## Mus musculus Suclg2 – Succinate--CoA ligase [GDP-forming] subunit beta, mitochondrial (entries 1 to 249 of 498)

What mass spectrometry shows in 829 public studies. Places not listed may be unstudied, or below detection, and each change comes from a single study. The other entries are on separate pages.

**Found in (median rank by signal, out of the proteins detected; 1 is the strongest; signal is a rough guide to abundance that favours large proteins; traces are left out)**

- colon epithelium (Mus musculus with Citrobacter rodentium); no. 79 of 6300 (1 study)
- kidney tubules; no. 84 of 6100 (2 studies, 81 to 86)
- colon epithelial cells; no. 100 of 4700 (5 studies, 39 to 980)
- hepatoma cells; no. 150 of 8600 (1 study)
- kidney; no. 120 of 4600 (29 studies, middle half 79 to 160)
- kidney cortex; no. 77 of 1700 (2 studies, 76 to 78)
- hepatocytes; no. 140 of 3600 (6 studies, 98 to 560)
- intestinal epithelial cells; no. 200 of 7300 (1 study)
- submandibular gland; no. 160 of 3900 (1 study)
- astrocytes; no. 220 of 6800 (2 studies, 160 to 290)
- primary hepatocytes; no. 200 of 4900 (2 studies, 170 to 220)
- proximal colon; no. 220 of 5900 (1 study)
- forebrain; no. 260 of 7600 (1 study)
- kidney (Mus musculus with Mouse kidney parvovirus); no. 140 of 2100 (1 study)
- liver; no. 200 of 4300 (99 studies, middle half 140 to 280)
- distal colon; no. 240 of 6000 (1 study)
- gastric epithelial cells; no. 210 of 4400 (1 study)
- colon enterocytes; no. 120 of 1500 (1 study)
- sublingual gland; no. 200 of 3900 (1 study)
- LLC cells; no. 250 of 5500 (1 study)
- N9 microglia; no. 290 of 6300 (1 study)
- colon absorptive progenitor cells; no. 150 of 1600 (1 study)
- type II pneumocytes; no. 150 of 1600 (1 study)
- B16 cells; no. 280 of 5600 (1 study)
- cecum; no. 250 of 4200 (1 study)
- right ventricle; no. 280 of 4800 (4 studies, 260 to 440)
- left ventricle; no. 290 of 4600 (7 studies, 130 to 460)
- right atrium; no. 320 of 5500 (2 studies, 300 to 340)
- brown adipose tissue; no. 260 of 3800 (12 studies, middle half 230 to 290)
- reprogrammed hepatocytes; no. 270 of 3800 (1 study)
- Y1 cells; no. 250 of 3400 (1 study)
- spinal cord neural stem cells; no. 330 of 5400 (1 study)
- colon crypt stem cells; no. 180 of 1600 (1 study)
- left atrium; no. 340 of 5300 (2 studies, 300 to 380)
- abscess interface (Mus musculus with Staphylococcus aureus); no. 220 of 2200 (1 study)
- pancreas; no. 250 of 2700 (5 studies, 160 to 510)
- colonic mucus; no. 190 of 1500 (1 study)
- intestinal organoids; no. 340 of 4600 (3 studies, 320 to 430)
- kidney abscess (Mus musculus with Staphylococcus aureus); no. 230 of 2100 (1 study)
- heart left ventricle; no. 250 of 2500 (8 studies, middle half 250 to 320)
- KP-1 cells; no. 300 of 3600 (1 study)
- heart infarct border zone; no. 280 of 2900 (1 study)
- pancreatic islets; no. 390 of 5700 (6 studies, 220 to 550)
- glomerulus; no. 350 of 4200 (5 studies, 180 to 1400)
- colon secretory progenitor cells; no. 180 of 1100 (1 study)
- large intestine; no. 470 of 7300 (1 study)
- colon; no. 320 of 3300 (12 studies, middle half 200 to 410)
- lung fibroblasts; no. 470 of 7100 (1 study)
- ML-1 cells; no. 460 of 7000 (1 study)
- stomach; no. 490 of 7700 (3 studies, 450 to 780)
- adipose tissue; no. 460 of 6500 (1 study)
- heart; no. 330 of 3300 (40 studies, middle half 270 to 440)
- skin fibroblasts; no. 430 of 5400 (1 study)
- alveolar type 2 cells; no. 360 of 3700 (1 study)
- small intestine epithelium; no. 390 of 4200 (2 studies, 330 to 460)
- splenic red pulp macrophages; no. 500 of 6400 (1 study)
- B16-F10 cells; no. 560 of 7400 (1 study)
- MH22a cells; no. 520 of 6300 (1 study)
- LM3 cells; no. 520 of 5800 (1 study)
- cardiomyocytes; no. 270 of 1600 (4 studies, 200 to 460)
- EpH4 cells; no. 300 of 1800 (1 study)
- preCFU-E bone marrow progenitors; no. 470 of 4400 (1 study)
- blood progenitor cells; no. 640 of 8300 (1 study)
- fetal liver HSPCs; no. 440 of 3800 (1 study)
- activated splenocytes; no. 530 of 5000 (1 study)
- diaphragm; no. 580 of 6100 (1 study)
- Neuro-2a cells; no. 540 of 5200 (4 studies, 490 to 950)
- peritoneal macrophages; no. 620 of 6800 (1 study)
- skeletal muscle fibers; no. 330 of 1800 (1 study)
- peritoneal exudate cells; no. 530 of 4700 (1 study)
- T cells; no. 550 of 5100 (4 studies, 260 to 1900)
- spleen B cells; no. 600 of 5900 (2 studies, 580 to 610)
- preMegE bone marrow progenitors; no. 510 of 4200 (1 study)
- pancreatic epithelial cells; no. 570 of 5400 (1 study)
- KPK cells; no. 490 of 3700 (1 study)
- kidney glomerulus; no. 770 of 8800 (1 study)
- Paneth cells; no. 560 of 4600 (1 study)
- B cells; no. 650 of 6000 (3 studies, 470 to 960)
- hematopoietic progenitor cells; no. 690 of 6600 (1 study)
- midbrain; no. 600 of 5100 (1 study)
- Paneth cells (Mus musculus with Salmonella enterica); no. 580 of 4600 (1 study)
- glomeruli; no. 850 of 9700 (1 study)
- frontal cortex; no. 640 of 5400 (2 studies, 130 to 1200)
- brain endothelial cells; no. 570 of 4300 (5 studies, 290 to 1200)
- lacrimal gland; no. 340 of 1500 (1 study)
- lung tumor; no. 620 of 5000 (2 studies, 260 to 990)
- lung adenocarcinoma cells; no. 660 of 5500 (1 study)
- activated B cells; no. 780 of 7800 (2 studies, 780 to 790)
- ovary; no. 750 of 6900 (2 studies, 560 to 930)
- marginal zone B cells; no. 630 of 4900 (1 study)
- splenic marginal zone B cells; no. 630 of 4900 (1 study)
- feces (microbial community with Mus musculus); no. 250 of 750 (1 study)
- colon tuft cells; no. 260 of 830 (1 study)
- fibroblasts; no. 750 of 6400 (2 studies, 500 to 1000)
- IMG microglial cells; no. 830 of 7700 (2 studies, 700 to 970)
- primary myoblasts; no. 690 of 5000 (2 studies, 640 to 740)
- J774A.1 cells; no. 540 of 3200 (2 studies, 240 to 850)
- spleen T cells; no. 560 of 3300 (1 study)
- jejunum; no. 660 of 4500 (4 studies, 340 to 2400)
- kidney medullary cells; no. 640 of 4200 (1 study)
- activated CD4+ T cells; no. 670 of 4600 (2 studies, 620 to 720)
- spinal cord stem cell cultures; no. 690 of 4900 (1 study)
- cardiac outflow tract; no. 780 of 6200 (1 study)
- tendon; no. 600 of 3600 (1 study)
- bEnd.3 cells; no. 740 of 5300 (2 studies, 690 to 780)
- intestine; no. 790 of 6000 (4 studies, 190 to 1100)
- cortical astrocytes; no. 640 of 3900 (2 studies, 620 to 650)
- liver sinusoidal endothelial cells; no. 830 of 6500 (1 study)
- natural killer cells; no. 700 of 4600 (2 studies, 480 to 910)
- peritoneal mast cells; no. 710 of 4700 (1 study)
- small intestine; no. 800 of 6000 (2 studies, 740 to 870)
- hematopoietic stem cells; no. 410 of 1500 (3 studies, 170 to 790)
- renal proximal tubule cells; no. 480 of 2000 (1 study)
- liver-recruited macrophages; no. 720 of 4600 (1 study)
- lymph node T cells; no. 910 of 7000 (1 study)
- NSC-34 cells; no. 860 of 6300 (1 study)
- muscle-tendon junction; no. 640 of 3400 (1 study)
- testis; no. 790 of 5200 (9 studies, middle half 680 to 1200)
- middle cerebral artery; no. 370 of 1100 (1 study)
- blood basophils; no. 700 of 3700 (1 study)
- Th17 cells; no. 780 of 4600 (2 studies, 620 to 940)
- spleen; no. 950 of 6600 (11 studies, middle half 760 to 1300)
- soleus muscle; no. 690 of 3500 (8 studies, middle half 520 to 830)
- Ba/F3 cells; no. 830 of 4900 (3 studies, 740 to 920)
- aortic root; no. 580 of 2400 (1 study)
- T-cell blasts; no. 760 of 4100 (1 study)
- 3T3-L1 adipocytes; no. 650 of 3000 (1 study)
- CD4+ T cells; no. 930 of 6100 (9 studies, middle half 620 to 1400)
- microglia; no. 920 of 6000 (9 studies, middle half 660 to 1200)
- thalamus; no. 860 of 5200 (2 studies, 670 to 1000)
- epididymal white adipose tissue; no. 830 of 4800 (5 studies, 260 to 990)
- NIH-3T3 cells; no. 780 of 4300 (9 studies, middle half 700 to 1000)
- somites; no. 1100 of 7500 (1 study)
- naive CD8+ T cells; no. 840 of 4700 (2 studies, 700 to 990)
- NCU10K cells; no. 740 of 3600 (1 study)
- Pfa1 cells; no. 790 of 4100 (1 study)
- rectus femoris muscle; no. 640 of 2700 (1 study)
- thymus; no. 1100 of 7800 (3 studies, 960 to 1300)
- E0771 cells; no. 970 of 6000 (1 study)
- lymph node fibroblastic reticular cells; no. 660 of 2800 (1 study)
- iKras PDAC cells; no. 910 of 5100 (1 study)
- immortalized bone marrow-derived macrophages; no. 840 of 4400 (5 studies, 810 to 1600)
- AML12 cells; no. 810 of 4100 (3 studies, 280 to 930)
- LSK hematopoietic stem and progenitor cells; no. 500 of 1500 (1 study)
- Hepa 1-6 cells; no. 1000 of 6100 (2 studies, 920 to 1100)
- cortical GFP-negative cells; no. 810 of 3900 (2 studies, 760 to 850)
- RAW264.7 cells; no. 920 of 4900 (5 studies, 630 to 990)
- BV-2 cells; no. 1000 of 6000 (5 studies, 640 to 1300)
- mIMCD-3 cells; no. 940 of 5100 (2 studies, 930 to 950)
- intestinal crypts; no. 810 of 3800 (2 studies, 390 to 1200)
- BMA3.1A7 cells; no. 990 of 5500 (1 study)
- skeletal muscle; no. 760 of 3200 (14 studies, middle half 560 to 1100)
- embryo head; no. 1200 of 7400 (1 study)
- anterior presomitic mesoderm; no. 1200 of 7500 (1 study)
- preosteoclasts; no. 1000 of 5600 (1 study)
- aorta; no. 860 of 4000 (4 studies, 520 to 1200)
- trachea; no. 490 of 1300 (1 study)
- RAW264.7 cells (Mus musculus with Streptococcus suis); no. 720 of 2800 (1 study)
- AML cells; no. 1000 of 5600 (1 study)
- aortic arch; no. 610 of 1900 (2 studies, 440 to 780)
- visceral adipose tissue; no. 1100 of 6300 (2 studies, 940 to 1300)
- sperm; no. 900 of 4200 (3 studies, 780 to 1700)
- pancreatic cancer cells; no. 1200 of 7100 (1 study)
- olfactory bulb; no. 840 of 3600 (3 studies, 96 to 2500)
- triceps brachii muscle; no. 620 of 2000 (1 study)
- blastocyst; no. 920 of 4300 (4 studies, 490 to 2700)
- subcutaneous adipose tissue; no. 1100 of 6200 (2 studies, 1100 to 1200)
- pulmonary artery smooth muscle cells; no. 660 of 2200 (1 study)
- gastruloids; no. 1000 of 5000 (1 study)
- spermatogonia; no. 1100 of 5900 (2 studies, 630 to 1500)
- quadriceps muscle; no. 790 of 3100 (3 studies, 520 to 1200)
- naive CD4+ T cells; no. 840 of 3500 (4 studies, 760 to 1800)
- lung; no. 1100 of 5400 (20 studies, middle half 820 to 1300)
- CD8+ T cells; no. 1200 of 6500 (15 studies, middle half 780 to 1400)
- mesangial cells; no. 870 of 3500 (1 study)
- subcutaneous white adipose tissue; no. 1100 of 6100 (3 studies, 870 to 1300)
- ileum; no. 590 of 1600 (3 studies, 520 to 590)
- immortalized macrophages; no. 870 of 3400 (2 studies, 840 to 900)
- pancreatic cancer organoids; no. 1100 of 5100 (1 study)
- extensor digitorum longus muscle; no. 870 of 3400 (2 studies, 830 to 900)
- pluripotent stem cells; no. 1300 of 7000 (1 study)
- muscle stem cells; no. 1100 of 5900 (2 studies, 1100 to 1200)
- gonadal adipose tissue; no. 1200 of 6400 (1 study)
- thoracic aorta; no. 1000 of 4400 (2 studies, 390 to 1600)
- prostate; no. 850 of 3100 (2 studies, 790 to 920)
- cancer-associated fibroblasts; no. 1100 of 5500 (1 study)
- Th2 cells; no. 1300 of 7200 (2 studies, 750 to 1900)
- embryonic stem cells; no. 1100 of 4900 (26 studies, middle half 710 to 1500)
- macrophages; no. 1100 of 5500 (2 studies, 890 to 1400)
- cultured microglia; no. 1300 of 7000 (1 study)
- small mesenteric artery; no. 510 of 1100 (1 study)
- Hoxb8 progenitor cells; no. 1100 of 4800 (1 study)
- embryo; no. 1200 of 5700 (1 study)
- head; no. 1200 of 5800 (1 study)
- Hoxb8-FL cells; no. 810 of 2600 (1 study)
- cytotoxic T cells; no. 1300 of 6600 (5 studies, 1000 to 1400)
- cortical cultures; no. 1000 of 4200 (1 study)
- retinal progenitor cells; no. 1100 of 4700 (1 study)
- gonadal white adipocytes; no. 1400 of 7600 (1 study)
- podocytes; no. 1200 of 5500 (2 studies, 570 to 1800)
- muscle; no. 970 of 3500 (1 study)
- glomerular endothelial cells; no. 1000 of 4000 (1 study)
- neural stem cells; no. 980 of 3600 (4 studies, 240 to 1800)
- posterior presomitic mesoderm; no. 1400 of 7400 (1 study)
- intestinal dendritic cells; no. 400 of 580 (1 study)
- circle of Willis; no. 1100 of 4000 (1 study)
- CT26 cells; no. 780 of 2100 (1 study)
- Hoxb8-derived macrophages; no. 1200 of 5100 (2 studies, 660 to 1800)
- paw skin; no. 1400 of 6900 (2 studies, 1100 to 1700)
- suprachiasmatic nucleus; no. 670 of 1500 (1 study)
- ventral tegmental area; no. 980 of 3200 (1 study)
- splenic CD4+ T cells; no. 720 of 1700 (1 study)
- hypothalamus; no. 1400 of 6200 (6 studies, 990 to 2000)
- MPC3 cells; no. 900 of 2500 (1 study)
- small cell lung cancer cells; no. 1400 of 5700 (1 study)
- neuroblastoma tumor; no. 1600 of 8200 (2 studies, 1300 to 1900)
- pre-B cells; no. 990 of 3000 (2 studies, 720 to 1300)
- osteoclasts; no. 1100 of 3400 (1 study)
- Renca cells; no. 550 of 920 (1 study)
- lung neutrophils; no. 1200 of 4000 (2 studies, 580 to 1800)
- cortical cultures (Mus musculus with Human alphaherpesvirus 1); no. 1200 of 4100 (1 study)
- bone marrow-derived macrophages; no. 1400 of 5100 (11 studies, middle half 1200 to 1800)
- embryonic fibroblasts; no. 1400 of 5300 (24 studies, middle half 1200 to 1800)
- hippocampal neurons; no. 1700 of 7300 (2 studies, 1600 to 1800)
- gastrocnemius muscle; no. 1100 of 3100 (6 studies, 730 to 1300)
- alveolar macrophages; no. 1200 of 4000 (1 study)
- flexor digitorum brevis muscle; no. 810 of 1700 (1 study)
- cerebral cortex; no. 1400 of 5000 (13 studies, middle half 1300 to 2300)
- cerebellum; no. 1300 of 4500 (10 studies, middle half 810 to 1800)
- back skin; no. 1200 of 3600 (1 study)
- tibialis anterior muscle; no. 900 of 2000 (3 studies, 840 to 1700)
- C2C12 myotubes; no. 1300 of 3800 (3 studies, 1200 to 1900)
- lens; no. 1100 of 3100 (2 studies, 1000 to 1200)
- tenocytes; no. 1600 of 6200 (1 study)
- activated T cells; no. 990 of 2300 (1 study)
- CGR8 cells; no. 1600 of 6000 (1 study)
- colon (Mus musculus with Citrobacter rodentium); no. 1500 of 4700 (1 study)
- femur; no. 1700 of 6200 (1 study)
- ileum (Mus musculus with Schistosoma mansoni); no. 700 of 1100 (1 study)
- dentate gyrus; no. 1500 of 4700 (1 study)
- reticulocytes; no. 960 of 2000 (1 study)
- MIN6 cells; no. 1600 of 5600 (2 studies, 1300 to 1900)
- tail tendon; no. 1000 of 2300 (1 study)
- spinal cord; no. 1200 of 3300 (5 studies, 980 to 1800)
- bone marrow pro/pre-B cells; no. 1400 of 4200 (1 study)
- gonadal white adipose tissue; no. 710 of 1000 (1 study)
- muscle satellite cells; no. 1100 of 2700 (1 study)
- calvarial osteoblasts; no. 1500 of 4800 (1 study)
- bone marrow-derived dendritic cells (Mus musculus with Murine coronavirus); no. 1100 of 2600 (1 study)